CHLRE_03g182450v5 – Uncharacterized protein, Chlamydomonas reinhardtii

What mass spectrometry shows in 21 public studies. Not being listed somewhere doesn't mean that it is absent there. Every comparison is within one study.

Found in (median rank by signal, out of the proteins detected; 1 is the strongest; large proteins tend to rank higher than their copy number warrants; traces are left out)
- cultured cells; no. 690 of 2600 (19 studies, middle half 600 to 800)

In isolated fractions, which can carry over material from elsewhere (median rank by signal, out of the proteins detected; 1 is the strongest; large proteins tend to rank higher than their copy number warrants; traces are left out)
- cultured cells, membranes; no. 290 of 1800 (1 study)

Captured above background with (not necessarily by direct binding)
- uL5c-HA pull-down vs untagged control, both at 25 °C [anti-HA pull-downs of plastid ribosomes (uL5c-HA) from Chlamydomonas reinhardtii CC-1690 cells vs anti-HA pull-downs from Chlamydomonas reinhardtii CC-1690 cells without HA-tagged protein]: 8.9-fold (n=3)
- uL5c-HA pull-down vs untagged control, both after 15 min at 40 °C [anti-HA pull-downs of plastid ribosomes (uL5c-HA) from Chlamydomonas reinhardtii CC-1690 cells vs anti-HA pull-downs from Chlamydomonas reinhardtii CC-1690 cells without HA-tagged protein]: 7.9-fold (n=3)